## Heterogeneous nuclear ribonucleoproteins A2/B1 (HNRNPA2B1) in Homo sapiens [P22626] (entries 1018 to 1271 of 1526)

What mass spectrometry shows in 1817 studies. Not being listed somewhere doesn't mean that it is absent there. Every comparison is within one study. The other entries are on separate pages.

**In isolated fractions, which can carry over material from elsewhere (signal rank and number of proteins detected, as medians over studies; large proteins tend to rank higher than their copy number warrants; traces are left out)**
NCI-H358 tumoroids, extracellular matrix extract [no. 38 of 2500 (1 study)]
LoVo cells, culture medium [no. 35 of 2100 (1 study)]
KE-37 cells, centrosomes [no. 42 of 3000 (1 study)]
SW1573 cells, culture medium [no. 24 of 970 (1 study)]
fetal cortex cerebroids, soluble ECM fraction [no. 41 of 2800 (1 study)]
retina, lysis buffer extract [no. 52 of 4400 (1 study)]
RPE1 cells, DNA-protein cross-links [no. 37 of 2200 (1 study)]
HEK293 cells, culture medium [no. 40 of 2500 (1 study)]
colorectal cancer cell lines, culture medium [no. 52 of 4100 (1 study)]
RPE1 cells, chromatin [no. 56 of 4600 (1 study)]
HL-60 cells, SMA-resistant membranes [no. 31 of 1400 (1 study)]
Caco-2 cells, culture medium [no. 39 of 2100 (2 studies, 22 to 56)]
Huh7 cells, nucleus [no. 57 of 4200 (1 study)]
foreskin fibroblasts, cytoplasm [no. 69 of 5900 (1 study)]
SH-SY5Y cells, extracellular neuromelanin-like granules [no. 39 of 1900 (1 study)]
PC-3 cells, membranes [no. 61 of 4600 (1 study)]
brain white matter, myelin [no. 62 of 4600 (1 study)]
activated naive B cells, membranes [no. 16 of 290 (1 study)]
H69AR cells, membranes [no. 28 of 830 (1 study)]
LS1034 cells, culture medium [no. 75 of 5700 (1 study)]
activated naive B cells, organelles [no. 22 of 470 (1 study)]
3D bone model, culture medium [no. 50 of 2300 (1 study)]
stomach, ultrafiltrate below 10 kDa [no. 46 of 1700 (1 study)]
retina, RIPA buffer extract [no. 76 of 4600 (1 study)]
LN-308 cells, culture medium [no. 37 of 1100 (1 study)]
NALM-6 cells, SMA-resistant membranes [no. 28 of 580 (1 study)]
iPSC-derived cardiac fibroblast matrix, decellularized extracellular matrix [no. 89 of 5700 (1 study)]
THP-1 cells, culture medium [no. 52 of 2000 (1 study)]
MDA-MB-468 cells, culture medium [no. 58 of 2400 (1 study)]
U937 cells, culture medium [no. 54 of 2100 (1 study)]
KM12L4a cells, culture medium [no. 62 of 2700 (1 study)]
NCCIT cells, membranes [no. 69 of 3400 (1 study)]
activated naive B cells, nucleus [no. 11 of 86 (1 study)]
16HBE14o- cells, microvesicles (Homo sapiens with Mycobacteroides abscessus) [no. 80 of 4500 (1 study)]
JEG-3 cells, extracellular vesicles [no. 48 of 1600 (1 study)]
frontal cortex, sarkosyl-insoluble fraction [no. 45 of 1400 (2 studies, 13 to 77)]
SUIT-2 cells, culture medium [no. 53 of 1900 (1 study)]
myotubes, culture medium [no. 64 of 2500 (1 study)]
cerebral cortex, microvessels [no. 100 of 6100 (1 study)]
prostate cancer cells, culture medium [no. 77 of 3600 (2 studies, 66 to 88)]
SW480 cells, culture medium [no. 78 of 3700 (2 studies, 53 to 100)]
Huh7 cells, culture medium [no. 50 of 1400 (1 study)]
glioblastoma cells, culture medium [no. 64 of 2300 (2 studies, 56 to 72)]
tumoroids, culture medium [no. 37 of 760 (1 study)]
RKO cells, culture medium [no. 63 of 2200 (1 study)]
HEK293F cells, microsomes [no. 85 of 3500 (1 study)]
cerebral cortex, insoluble fraction [no. 50 of 1200 (1 study)]
PC-3 cells, extracellular vesicles [no. 90 of 3600 (1 study)]
HEK293F cells, sucrose cushion pellet [no. 68 of 2000 (1 study)]
Kelly cells, culture medium [no. 40 of 690 (1 study)]
lung cancer cell lines, culture medium [no. 99 of 4100 (1 study)]
HaCaT cells, culture medium [no. 52 of 1100 (3 studies, 36 to 71)]
K562 cells, SMA-resistant membranes [no. 42 of 710 (1 study)]
SiHa cells, cytoplasm [no. 74 of 2200 (1 study)]
U2OS cells, SDS-insoluble fraction [no. 51 of 1000 (1 study)]
HEK293T cells, SDS-insoluble fraction [no. 27 of 280 (1 study)]
HUVEC, culture medium [no. 91 of 3100 (1 study)]
circulating angiogenic cells, culture medium [no. 56 of 1100 (1 study)]
PNT2 cells, membranes [no. 93 of 3000 (1 study)]
H1975 cells, culture medium [no. 52 of 920 (2 studies, 17 to 88)]
NCI-H358 cells in decellularized lung scaffold, extracellular matrix extract (Homo sapiens with Rattus norvegicus) [no. 95 of 3000 (1 study)]
NB-19 cells, culture medium [no. 48 of 750 (1 study)]
cerebellum, extracellular matrix [no. 35 of 390 (1 study)]
HS-5 cells, culture medium [no. 78 of 1900 (1 study)]
umbilical vein endothelial cells, mitochondria (Homo sapiens with Acinetobacter baumannii) [no. 95 of 2600 (1 study)]
WI-26 fibroblasts, culture medium [no. 84 of 2000 (1 study)]
Jurkat cells, SMA-resistant membranes [no. 74 of 1500 (1 study)]
A431 cells, culture medium [no. 65 of 1100 (1 study)]
pancreatic cancer cell lines, nucleus [no. 100 of 2800 (1 study)]
HepG2 cells, culture medium [no. 66 of 1100 (1 study)]
N/TERT keratinocytes, culture medium [no. 54 of 740 (1 study)]
cancer-associated fibroblasts, culture medium [no. 130 of 4100 (1 study)]
Man-13 embryonic stem cells, culture medium [no. 98 of 2300 (1 study)]
PANC-1 cells, culture medium [no. 82 of 1600 (3 studies, 17 to 230)]
HCC4006 cells, culture medium [no. 60 of 850 (1 study)]
HCT116 cells, membranes [no. 120 of 3100 (2 studies, 54 to 180)]
IMR-90 cells, insoluble fraction [no. 180 of 7300 (1 study)]
brain microvessels, microvessels [no. 87 of 1600 (1 study)]
stomach, ultrafiltrate fraction (<10 kDa) [no. 44 of 410 (1 study)]
umbilical vein endothelial cells, mitochondria [no. 120 of 2900 (1 study)]
iPSC-derived astrocytes, culture medium [no. 120 of 3100 (1 study)]
endothelial cells, soluble fraction [no. 51 of 530 (1 study)]
dental pulp stem cells, culture medium [no. 110 of 2300 (1 study)]
SH-SY5Y cells, plasma membrane [no. 150 of 4600 (1 study)]
MCF-7 cells, extracellular vesicles [no. 100 of 2100 (3 studies, 25 to 270)]
IMR-90 cells, soluble fraction [no. 190 of 7100 (1 study)]
amniotic epithelial cells, culture medium [no. 68 of 890 (1 study)]
pancreatic stellate cells, culture medium [no. 110 of 2100 (1 study)]
subventricular zone, extracellular matrix [no. 61 of 700 (1 study)]
aorta, heparin cation exchange peak [no. 100 of 1900 (1 study)]
Expi293F cells, extracellular vesicles [no. 130 of 2900 (1 study)]
iPSC-derived cortical neurons, insoluble fraction [no. 140 of 3200 (1 study)]
IMR-90 cells, lysosomes [no. 87 of 1300 (1 study)]
NCI-H2081 cells, culture medium [no. 91 of 1400 (1 study)]
brain tumor, extracellular matrix [no. 45 of 340 (1 study)]
JEG-3 cells, extracellular vesicles (Homo sapiens with Zika virus) [no. 99 of 1600 (1 study)]
frontal cortex, extracellular matrix [no. 74 of 900 (1 study)]
MDA-MB-231 cells, sheddome supernatant [no. 110 of 2100 (1 study)]
A549 cells, culture medium [no. 130 of 2900 (2 studies, 120 to 150)]
HCC4018 cells, culture medium [no. 97 of 1500 (1 study)]
HEK293T cells, culture medium [no. 100 of 1600 (1 study)]
hippocampus, extracellular matrix [no. 58 of 500 (1 study)]
colorectal cancer organoids, culture medium [no. 160 of 3700 (1 study)]
granulosa cells, culture medium [no. 24 of 85 (1 study)]
umbilical cord mesenchymal stem cells, extracellular vesicles [no. 29 of 120 (1 study)]
ASC52telo cells, extracellular vesicles [no. 160 of 3700 (1 study)]
K562 cells, lysosomes [no. 160 of 3700 (1 study)]
MOLM-13 cells, mitochondria [no. 120 of 2100 (1 study)]
HCT116 cells, extracellular vesicles [no. 110 of 1800 (1 study)]
skin, cellular extract [no. 100 of 1500 (1 study)]
fibroblasts, mitochondria [no. 130 of 2300 (1 study)]
brain microvascular endothelial cells, extracellular vesicles [no. 110 of 1500 (3 studies, 87 to 190)]
angular gyrus, sarkosyl-insoluble fraction [no. 240 of 7500 (1 study)]
parietal cortex, extracellular matrix [no. 68 of 590 (1 study)]
HCT116 cells, nucleoli [no. 87 of 970 (1 study)]
activated naive B cells, cytoplasm [no. 67 of 560 (1 study)]
prefrontal cortex, extracellular matrix [no. 53 of 350 (1 study)]
cingulate gyrus, sarkosyl-insoluble fraction [no. 94 of 1100 (1 study)]
AsPC-1 cells, culture medium [no. 100 of 1300 (1 study)]
neutrophils, cytosol [no. 90 of 980 (2 studies, 75 to 100)]
HCC4011 cells, culture medium [no. 84 of 850 (1 study)]
HepaRG cells, culture medium [no. 73 of 640 (1 study)]
cancer-associated myofibroblasts, culture medium [no. 92 of 1000 (1 study)]
K562 cells, lysosomal insoluble fraction [no. 170 of 3600 (1 study)]
A549 cells, early endosomes (Homo sapiens with Influenza A virus) [no. 250 of 7400 (1 study)]
BJ fibroblasts, protein aggregates [no. 110 of 1500 (1 study)]
HEK293F cells, cytosol [no. 160 of 2900 (1 study)]
appendix, lysosome-enriched fraction [no. 140 of 2100 (1 study)]
stem cells from human exfoliated deciduous teeth, culture medium [no. 140 of 2100 (1 study)]
MM.1S cells, cell surface [no. 160 of 2900 (1 study)]
liver, low-speed pellet [no. 180 of 3600 (1 study)]
induced pluripotent stem cells, culture medium [no. 120 of 1600 (1 study)]
LN-18 cells, culture medium [no. 71 of 510 (1 study)]
amniotic mesenchymal stem cells, culture medium [no. 99 of 970 (1 study)]
substantia nigra pars compacta, neuromelanin granules [no. 110 of 1200 (1 study)]
H3255 cells, culture medium [no. 94 of 840 (1 study)]
MDA-MB-231 cells, culture medium [no. 160 of 2300 (4 studies, 35 to 230)]
LAPC-4 cells, extracellular vesicles [no. 250 of 5600 (1 study)]
C-33 A cells, cytoplasm [no. 160 of 2300 (1 study)]
A549 cells, cytosol (Homo sapiens with Influenza A virus) [no. 53 of 240 (1 study)]
substantia nigra, neuromelanin granules [no. 150 of 1800 (1 study)]
pancreatic cells, culture medium [no. 67 of 370 (1 study)]
spinal microtissues, culture medium [no. 100 of 830 (1 study)]
SK-N-BE(2)-C cells, plasma membrane [no. 250 of 4900 (1 study)]
kidney tubulointerstitium, extracellular matrix-enriched fraction [no. 140 of 1500 (1 study)]
HT-29 cells, extracellular vesicles [no. 170 of 2300 (1 study)]
H1299 cells, extracellular vesicles [no. 91 of 640 (1 study)]
IMR-5 cells, plasma membrane [no. 250 of 4500 (1 study)]
LoVo cells, extracellular vesicles [no. 160 of 2000 (1 study)]
SK-N-AS cells, plasma membrane [no. 250 of 4400 (1 study)]
A549 cells, cytosol [no. 58 of 240 (1 study)]
wound fluid, peptide fraction (<30 kDa filtrate) [no. 110 of 840 (1 study)]
HEK293 cells, exported nanoparticle-condensate complexes [no. 190 of 2500 (1 study)]
HAP1 cells, mitochondria [no. 200 of 2700 (1 study)]
RS4;11 cells, cell surface [no. 200 of 2600 (1 study)]
MDA-MB-231 cells, cytosol [no. 250 of 4200 (1 study)]
HUVEC, extracellular matrix deposit [no. 160 of 1700 (1 study)]
iPSC-derived cardiomyocytes, culture medium [no. 150 of 1500 (1 study)]
A549 cells, late endosomes (Homo sapiens with Influenza A virus) [no. 330 of 7200 (1 study)]
HBEC34-KT cells, culture medium [no. 150 of 1400 (1 study)]
L363 cells, cell surface [no. 220 of 3000 (1 study)]
HPDE cells, culture medium [no. 180 of 2000 (1 study)]
pancreatic cancer cell lines, culture medium [no. 220 of 2900 (2 studies, 44 to 390)]
MCF-7 cells, culture medium [no. 97 of 580 (1 study)]
Jurkat cells, extracellular vesicles [no. 260 of 4100 (2 studies, 67 to 450)]
bone marrow mesenchymal stromal cells, culture medium [no. 180 of 1900 (1 study)]
SK-BR-3 cells, membranes [no. 200 of 2500 (1 study)]
HEK293 cells, mitochondria [no. 240 of 3400 (5 studies, 30 to 310)]
AMO-1 cells, cell surface [no. 210 of 2600 (3 studies, 51 to 480)]
T-47D cells, extracellular vesicles [no. 110 of 690 (1 study)]
BV-173 cells, cell surface [no. 210 of 2500 (1 study)]
keratinocytes, culture medium [no. 160 of 1400 (2 studies, 150 to 180)]
COLO 205 cells, extracellular vesicles [no. 200 of 2100 (1 study)]
lung, insoluble fraction [no. 170 of 1400 (1 study)]
U2OS cells, mitochondria-enriched membranes [no. 280 of 3900 (1 study)]
MDA-MB-231 cells, membranes [no. 300 of 4300 (1 study)]
HEK293F cells, cytoplasm [no. 360 of 5700 (1 study)]
NBL-S cells, plasma membrane [no. 330 of 4800 (1 study)]
salivary pellicle, 3-min pellicle [no. 100 of 470 (1 study)]
MOLM-14 cells, extracellular vesicles [no. 250 of 2800 (1 study)]
HEK293T cells, lysosomes [no. 250 of 2700 (1 study)]
Huh7 cells, polysomes (Homo sapiens with Poliovirus) [no. 150 of 990 (1 study)]
LNCaP cells, extracellular vesicles [no. 300 of 3800 (1 study)]
breast, extracellular matrix [no. 110 of 540 (1 study)]
fibroblasts, culture medium [no. 98 of 400 (1 study)]
placenta, extracellular matrix [no. 160 of 1100 (1 study)]
retinal pigment epithelium, mitochondria-enriched fraction [no. 320 of 4100 (1 study)]
adipocytes, culture medium [no. 200 of 1600 (1 study)]
16HBE14o- cells, extracellular vesicles [no. 140 of 830 (1 study)]
REH cells, cell surface [no. 240 of 2300 (1 study)]
SW480 cells, extracellular vesicles [no. 220 of 2000 (1 study)]
T98G cells, culture medium [no. 110 of 450 (1 study)]
monocyte-derived macrophages, culture medium [no. 150 of 930 (1 study)]
PLB-985 cells, extracellular vesicles [no. 200 of 1500 (1 study)]
glomerulus, extracellular matrix-enriched fraction [no. 170 of 1100 (1 study)]
AC16 cells, extracellular vesicles [no. 240 of 2000 (1 study)]
spinal cord, insoluble fraction [no. 140 of 690 (1 study)]
vascular smooth muscle cells, extracellular vesicles [no. 340 of 3900 (1 study)]
dermal fibroblasts, extracellular matrix [no. 200 of 1400 (1 study)]
ARH-77 cells, cell surface [no. 270 of 2500 (1 study)]
natural killer cells, extracellular vesicles [no. 150 of 700 (1 study)]
monocyte-derived macrophages, cell surface [no. 170 of 890 (1 study)]
CD138+ myeloma plasma cells, cell surface [no. 130 of 510 (1 study)]
PLB-985 cells, extracellular vesicles (Homo sapiens with Aspergillus fumigatus) [no. 220 of 1500 (1 study)]
HEK293 cells, polysome fractions 11-20 [no. 270 of 2300 (1 study)]
adipose-derived mesenchymal stromal cells, culture medium [no. 170 of 880 (3 studies, 140 to 210)]
HEK293 cells, extracellular vesicles [no. 160 of 770 (1 study)]
HEK293 cells, soluble fraction [no. 380 of 4300 (1 study)]
RPMI 8226 cells, cell surface [no. 310 of 2900 (2 studies, 280 to 340)]
BEL-1 cells, cell surface [no. 280 of 2300 (1 study)]
EBV B lymphoblastoid cells, cell surface [no. 310 of 2700 (1 study)]
induced pluripotent stem cells, mitochondria-enriched membranes [no. 340 of 3300 (1 study)]
nasal epithelial cells, mucus [no. 380 of 4000 (1 study)]
mesenchymal stem cells, culture medium [no. 180 of 950 (1 study)]
liver, RIPA-insoluble fraction [no. 240 of 1600 (1 study)]
bronchial epithelial cells, mucus [no. 380 of 4000 (1 study)]
gastric mucus, mucus [no. 190 of 970 (1 study)]
neutrophils, neutrophil extracellular traps [no. 160 of 640 (1 study)]
keratinocytes, integrin adhesion complexes [no. 240 of 1500 (1 study)]
fibroblasts, organelles [no. 520 of 6700 (1 study)]
HUVEC, extracellular vesicles (Homo sapiens with Zika virus) [no. 160 of 660 (1 study)]
RPE-1 cells, cell-derived extracellular matrix [no. 220 of 1200 (1 study)]
blood vessel organoids, secretome [no. 150 of 510 (1 study)]
HCT116 cells, mitochondria [no. 350 of 2700 (1 study)]
fetal cortex cerebroids, insoluble extracellular matrix fraction [no. 340 of 2500 (1 study)]
aorta, whole extract [no. 240 of 1200 (1 study)]
virions (Zaire ebolavirus with Homo sapiens) [no. 400 of 3300 (1 study)]
caudate nucleus, extracellular vesicles [no. 200 of 840 (1 study)]
NB-EBC1 cells, plasma membrane [no. 490 of 5000 (1 study)]
lung, soluble fraction [no. 330 of 2300 (1 study)]
pancreatic cancer cell lines, cell surface [no. 420 of 3600 (1 study)]
T47D cells, mitochondria [no. 320 of 2100 (1 study)]
HEK293 cells, cytosol [no. 330 of 2200 (2 studies, 26 to 630)]
brain microvascular endothelial cells, extracellular vesicles (Homo sapiens with Escherichia coli) [no. 240 of 1200 (1 study)]
CD4+ T cells, extracellular vesicles [no. 220 of 1000 (1 study)]
THP-1 macrophages, culture medium [no. 240 of 1200 (3 studies, 130 to 250)]
MDA-MB-231 cells, extracellular vesicles [no. 310 of 1900 (2 studies, 150 to 470)]
MCF7 cells, cytosol [no. 200 of 810 (1 study)]
iPSC-derived motor neurons, synaptosomes [no. 410 of 3300 (1 study)]
prefrontal cortex, extracellular vesicles [no. 210 of 820 (1 study)]
lung fibroblasts, extracellular matrix [no. 210 of 850 (1 study)]
SUP-B15 cells, cell surface [no. 350 of 2300 (1 study)]
primary hepatocytes, culture medium [no. 220 of 870 (1 study)]
cerebral cortex, synaptoneurosomes [no. 540 of 5400 (1 study)]
mesenchymal stromal cells, extracellular vesicles [no. 340 of 2200 (1 study)]
retina, extracellular vesicles [no. 270 of 1300 (1 study)]
Huh7 cells, polysomes [no. 240 of 990 (1 study)]
blood, depleted of abundant proteins [no. 250 of 1100 (1 study)]
mammary epithelial cells, ribosomes [no. 230 of 880 (1 study)]
U2OS cells, mitochondria [no. 350 of 2100 (1 study)]
Huh7 cells, cytoplasm [no. 580 of 5700 (1 study)]
middle frontal gyrus, membranes [no. 320 of 1700 (1 study)]
liver, microsomes [no. 480 of 3800 (1 study)]
trophectoderm stem cells, cell surface [no. 250 of 1000 (1 study)]